# Proteins co-immunoprecipitated with HA-tagged PfAP2-P from Plasmodium falciparum blood stages at 16 hours post-invasion

PfAP2-P is an essential ApiAP2 transcription factor of the malaria parasite. Its DNA-binding AP2 domain binds gene promoters, and it is expressed in two peaks during the red blood cell cycle, at about 16 and 40 hours after invasion. Disrupting it derepresses silenced var genes and early gametocyte genes and blocks egress. The endogenous gene was given a triple HA tag in a DiCre-expressing clone grown in human red cells, and complexes pulled down with anti-HA antibody at 16 hours post-invasion were compared with control immunoprecipitations.

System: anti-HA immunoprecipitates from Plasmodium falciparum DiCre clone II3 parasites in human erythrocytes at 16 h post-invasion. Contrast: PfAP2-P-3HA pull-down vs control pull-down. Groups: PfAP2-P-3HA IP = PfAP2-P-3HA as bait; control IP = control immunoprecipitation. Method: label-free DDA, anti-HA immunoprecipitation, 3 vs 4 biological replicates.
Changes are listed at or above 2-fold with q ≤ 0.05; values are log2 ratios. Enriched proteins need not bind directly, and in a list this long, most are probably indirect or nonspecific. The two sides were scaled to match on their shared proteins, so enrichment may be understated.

Of 526 proteins tested, 104 were enriched.

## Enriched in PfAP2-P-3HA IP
AP2 domain transcription factor, putative (PF3D7_1107800): +6.2, 3/3 agree; AP2 domain transcription factor AP2-I (PF3D7_1007700): +5.5, 3/3 agree; kelch domain-containing protein, putative (PF3D7_1468100): +4.1, 3/3 agree; conserved Plasmodium protein, unknown function (PF3D7_1460500): +3.9, 3/3 agree; SNF2 helicase, putative (PF3D7_0624600): +3.9, 3/3 agree; histone-lysine N-methyltransferase, H3 lysine-4 specific (PF3D7_1221000): +3.5, 3/3 agree; triosephosphate isomerase (PF3D7_1439900): +3.4, 3/3 agree; Purine nucleoside phosphorylase (PNP): +3.3, 3/3 agree; peptidyl-prolyl cis-trans isomerase (PF3D7_0322000): +3.2, 3/3 agree; transcription factor BTF3, putative (PF3D7_1426100): +3.0, 3/3 agree; AP2 domain transcription factor AP2-O5, putative (PF3D7_1449500): +2.7, 3/3 agree; histone deacetylase 1 (PF3D7_0925700): +2.6, 3/3 agree; Large ribosomal subunit protein eL43 (RPL37A): +2.5, 3/3 agree.
heterochromatin protein 1 (PF3D7_1220900): +2.4, 3/3 agree; nascent polypeptide-associated complex subunit alpha, putative (PF3D7_0621800): +2.3, 3/3 agree; 60S ribosomal protein L37 (PF3D7_0706400): +2.2, 3/3 agree; Small ribosomal subunit protein eS12 (RPS12): +2.2, 3/3 agree; hexokinase (PF3D7_0624000): +2.1, 3/3 agree; thioredoxin peroxidase 1 (PF3D7_1438900): +2.1, 3/3 agree; carbamoyl phosphate synthetase (PF3D7_1308200): +2.0, 3/3 agree; Pyridoxal 5'-phosphate synthase subunit Pdx1 (pdx1): +2.0, 3/3 agree; eukaryotic translation initiation factor 5A (PF3D7_1204300): +1.8, 3/3 agree; ATP-dependent 6-phosphofructokinase (PF3D7_0915400): +1.8, 3/3 agree; conserved Plasmodium protein, unknown function (PF3D7_0711300): +1.8, 3/3 agree; hypoxanthine-guanine phosphoribosyltransferase (PF3D7_1012400): +1.8, 3/3 agree; Ornithine aminotransferase (OAT): +1.7, 3/3 agree.
60S ribosomal protein L29, putative (PF3D7_1460300): +1.7, 3/3 agree; DNA/RNA-binding protein ALBA2 (ALBA2): +1.7, 3/3 agree; asparagine--tRNA ligase (PF3D7_0211800): +1.6, 3/3 agree; RNA lariat debranching enzyme, putative (PF3D7_1340600): +1.5, 3/3 agree; GrpE protein homolog, mitochondrial, putative (PF3D7_1124700): +1.5, 3/3 agree; conserved protein, unknown function (PF3D7_0617200): +1.5, 3/3 agree; proliferation-associated protein 2g4, putative (PF3D7_1428300): +1.5, 3/3 agree; conserved Plasmodium protein, unknown function (PF3D7_1466900): +1.5, 3/3 agree; 60S ribosomal protein L32 (PF3D7_0903900): +1.4, 3/3 agree; pyruvate kinase (PF3D7_0626800): +1.4, 3/3 agree; 40S ribosomal protein S28e, putative (PF3D7_1461300): +1.4, 3/3 agree; HSP90 co-chaperone p23 (PF3D7_1453700): +1.4, 3/3 agree; AP2 domain transcription factor AP2-EXP (PF3D7_1466400): +1.3, 3/3 agree.
60S ribosomal protein L28 (PF3D7_1142500): +1.3, 3/3 agree; conserved protein, unknown function (PF3D7_0813400): +1.3, 3/3 agree; single-stranded DNA-binding protein, putative (PF3D7_0520400): +1.3, 3/3 agree; 60S ribosomal protein L35, putative (PF3D7_1124900): +1.3, 3/3 agree; 6-phosphogluconate dehydrogenase, decarboxylating (PF3D7_1454700): +1.3, 3/3 agree; Hsp70/Hsp90 organizing protein (PF3D7_1434300): +1.3, 3/3 agree; haloacid dehalogenase-like hydrolase (PF3D7_1033400): +1.3, 3/3 agree; ubiquitin fusion degradation protein 1, putative (PF3D7_1418000): +1.2, 3/3 agree; 60S ribosomal protein L2 (PF3D7_0516900): +1.2, 3/3 agree; 60S ribosomal protein L27a, putative (PF3D7_0618300): +1.2, 3/3 agree; 60S ribosomal protein L7, putative (PF3D7_0307200): +1.2, 3/3 agree; Small ribosomal subunit protein uS2 (RPS2): +1.2, 3/3 agree; 60S ribosomal protein L31 (PF3D7_0503800): +1.2, 3/3 agree.
60S ribosomal protein L5, putative (PF3D7_1424100): +1.2, 3/3 agree; 60S ribosomal protein L19 (PF3D7_0614500): +1.1, 3/3 agree; 60S ribosomal protein L17, putative (PF3D7_1351400): +1.1, 3/3 agree; Uncharacterized protein MAL13P1.336 (MAL13P1.336): +1.1, 3/3 agree; 40S ribosomal protein S27 (PF3D7_1308300): +1.1, 3/3 agree; 60S ribosomal protein L21 (PF3D7_1426000): +1.1, 3/3 agree; 60S ribosomal protein L15, putative (PF3D7_0415900): +1.1, 3/3 agree; Asparagine-rich protein (PF3D7_1312900): +1.1, 3/3 agree; 60S ribosomal protein L4 (PF3D7_0507100): +1.1, 3/3 agree; coatomer subunit beta, putative (PF3D7_1429800): +1.1, 3/3 agree; Large ribosomal subunit protein eL42 (RPL44): +1.1, 3/3 agree; 60S ribosomal protein L6, putative (PF3D7_1338200): +1.1, 3/3 agree; 60S ribosomal protein L34 (PF3D7_0710600): +1.1, 3/3 agree.
Plasmodium exported protein, unknown function (PF3D7_0402400): +1.1, 3/3 agree; elongation factor 2 (PF3D7_1451100): +1.1, 3/3 agree; peptide chain release factor subunit 1, putative (PF3D7_0212300): +1.0, 3/3 agree; 60S ribosomal protein L18, putative (PF3D7_1341200): +1.0, 3/3 agree; 60S ribosomal protein L13-2, putative (PF3D7_0814000): +1.0, 3/3 agree; 60S ribosomal protein L24, putative (PF3D7_1309100): +1.0, 3/3 agree; U6 snRNA-associated Sm-like protein LSm3, putative (PF3D7_0819900): +1.0, 3/3 agree; 60S ribosomal protein L3 (PF3D7_1027800): +1.0, 3/3 agree.

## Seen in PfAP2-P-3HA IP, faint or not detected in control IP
AP2 domain transcription factor, putative (PF3D7_1239200): 3/3 replicates; conserved Plasmodium protein, unknown function (PF3D7_1339300): 3/3 replicates; translation initiation factor eIF-1A, putative (PF3D7_1143400): 3/3 replicates; fructose-bisphosphate aldolase (PF3D7_1444800): 3/3 replicates; DNA replication licensing factor MCM2 (PF3D7_1417800): 3/3 replicates; conserved Plasmodium protein, unknown function (PF3D7_1140700): 3/3 replicates; DNA replication licensing factor MCM5, putative (PF3D7_1211700): 3/3 replicates; translation initiation factor SUI1, putative (PF3D7_1243600): 3/3 replicates; DNA replication licensing factor MCM3, putative (PF3D7_0527000): 3/3 replicates; DNA replication licensing factor MCM7 (PF3D7_0705400): 3/3 replicates; conserved Plasmodium protein, unknown function (PF3D7_0715200): 3/3 replicates; proteasome subunit alpha type-5, putative (PF3D7_0727400): 3/3 replicates; AP2 domain transcription factor AP2Tel (PF3D7_0622900): 3/3 replicates; bromodomain protein, putative (PF3D7_0110500): 3/3 replicates; eukaryotic translation initiation factor eIF2A, putative (PF3D7_1438000): 3/3 replicates; haloacid dehalogenase-like hydrolase, putative (PF3D7_1226300): 3/3 replicates; calcyclin binding protein, putative (PF3D7_1238100): 3/3 replicates; SAP domain-containing protein, putative (PF3D7_0912500): 3/3 replicates; ribosome-interacting GTPase 1, putative (PF3D7_0524400): 3/3 replicates; conserved Plasmodium protein, unknown function (PF3D7_0506500): 3/3 replicates.
proteasome subunit alpha type-7, putative (PF3D7_1353900): 3/3 replicates; Glucose-6-phosphate isomerase (GGI.R1): 3/3 replicates; AP2 domain transcription factor, putative (PF3D7_1139300): 3/3 replicates; Hsc70-interacting protein (PF3D7_0527500): 3/3 replicates; isoleucine--tRNA ligase, putative (PF3D7_1332900): 3/3 replicates; DNA replication licensing factor MCM4 (PF3D7_1317100): 3/3 replicates; ribonucleoside-diphosphate reductase small chain, putative (PF3D7_1405600): 3/3 replicates; ATP-dependent RNA helicase DDX60, putative (PF3D7_0903400): 3/3 replicates; serine/threonine protein phosphatase CPPED1, putative (PF3D7_1403900): 3/3 replicates; proteasome subunit alpha type-4, putative (PF3D7_1353800): 3/3 replicates; DNA replication complex GINS protein, putative (PF3D7_0317400): 3/3 replicates.

Besides the bait, the enriched proteins include chromatin regulators: other AP2 factors (AP2-I, AP2-O5, AP2Tel), histone deacetylase 1, heterochromatin protein 1, an SNF2 helicase and an H3K4 methyltransferase, as well as several MCM replication licensing factors. This fits a role for PfAP2-P in heterochromatin and var gene silencing. Glycolytic enzymes such as triosephosphate isomerase, hexokinase and aldolase, along with ribosomal proteins, are also enriched, and these are likely abundant cytoplasmic proteins carried over rather than specific partners.